# Sedoheptulose phosphate

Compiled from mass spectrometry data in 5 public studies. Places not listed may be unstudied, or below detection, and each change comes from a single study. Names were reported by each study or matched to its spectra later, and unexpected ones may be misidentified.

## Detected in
* HT-1080 cells (Homo sapiens) — 1 study
* cortical organoids (Homo sapiens) — 1 study
* iPSC-derived cardiomyocytes (Homo sapiens) — 1 study
* cecal contents (Mus musculus) — 1 study
* stress erythroid progenitors (Mus musculus) — 1 study